**GPRC5C – G protein-coupled receptor class C group 5 member C in Sus scrofa**

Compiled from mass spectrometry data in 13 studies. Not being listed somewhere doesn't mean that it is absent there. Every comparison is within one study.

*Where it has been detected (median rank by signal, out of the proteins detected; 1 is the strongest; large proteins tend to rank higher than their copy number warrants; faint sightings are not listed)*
• IPEC-J2 cells (Sus scrofa with Salmonella enterica)  #790 of 2100 (1 study)
• IPEC-J2 cells  #810 of 2000 (1 study)
• anterior pituitary cells  #1500 of 6400 (1 study)
• pancreatic ductal organoids  #2400 of 8300 (1 study)
• liver  #2300 of 5600 (1 study)
• kidney  #1800 of 3300 (1 study)
• stomach fundus  #1600 of 2400 (1 study)
• pancreas  #4000 of 6000 (1 study)

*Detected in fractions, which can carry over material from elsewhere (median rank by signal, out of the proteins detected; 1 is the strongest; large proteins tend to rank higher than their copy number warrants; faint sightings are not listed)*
• seminal plasma, extracellular vesicles  #48 of 1700 (3 studies, 32 to 86)
• gastric parietal cells, tubulovesicles  #120 of 2400 (1 study)
• oviductal fluid, extracellular vesicles  #54 of 180 (1 study)
• gastric parietal cells, stimulation-associated vesicles  #240 of 2400 (1 study)

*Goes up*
• 6 months vs 0 months old, large-body Lijiang pigs [longissimus dorsi muscle of large-body Lijiang pigs]: 2.2× (n=3)
• 6 months vs 0 months old, small-body Lijiang pigs [longissimus dorsi muscle of small-body Lijiang pigs]: 2.7× (n=3)